**C4B63_79g39 Temperature dependent protein affecting M2 dsRNA replication in Trypanosoma cruzi**

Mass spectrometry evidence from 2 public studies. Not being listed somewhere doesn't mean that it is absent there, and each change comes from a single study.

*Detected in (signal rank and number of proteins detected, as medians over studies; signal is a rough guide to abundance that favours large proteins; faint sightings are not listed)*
  cultured cells (Trypanosoma cruzi with Rattus norvegicus) [no. 570 of 3100 (1 study)]
  cultured cells [no. 680 of 3200 (1 study)]
  trypomastigotes [no. 950 of 2300 (1 study)]

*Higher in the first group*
  cell-derived trypomastigotes vs epimastigotes, in Trypanosoma cruzi Sylvio X10 cell culture-derived trypomastigotes from infected H9-C2 cardiomyocyte cultures vs Trypanosoma cruzi Sylvio X10 epimastigotes from axenic culture: 1.4x (n=4)